**rab-35 (RAB family) in Caenorhabditis elegans**

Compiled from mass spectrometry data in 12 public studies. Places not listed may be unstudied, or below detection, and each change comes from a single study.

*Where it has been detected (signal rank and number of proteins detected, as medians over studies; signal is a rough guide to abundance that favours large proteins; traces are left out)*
- intestine: #890 of 2100 (1 study)
- gonad: #1300 of 2500 (1 study)
- young adult: #1900 of 5200 (2 studies, 1500 to 2200)
- dauer larva: #1600 of 3100 (1 study)
- whole animal: #2200 of 5000 (3 studies, 810 to 2200)
- whole organism: #2800 of 5200 (2 studies, 2200 to 3300)
- whole body: #3000 of 5100 (2 studies, 3000 to 3100)

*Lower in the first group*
- added Sip1 vs no added chaperone, in insoluble fraction of lysate from non-synchronized hsp-17 deletion Caenorhabditis elegans heated at 37 °C: 1.5x (n=4)

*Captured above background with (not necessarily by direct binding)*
- Hsp16.2 pull-down vs pre-immune serum control, at 20 °C, in antiserum co-immunoprecipitations from lysate of mixed-stage Caenorhabditis elegans worms: 2.2x (n=3)

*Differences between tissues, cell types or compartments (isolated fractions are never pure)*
- gonad vs intestine, single-worm tissue, in Caenorhabditis elegans: 2.7x lower (n=6)
- gonad vs intestine, tissue pooled from five worms, in Caenorhabditis elegans: 2.6x lower (n=4)
- gonad vs intestine, in Caenorhabditis elegans: 2.4x lower (n=3)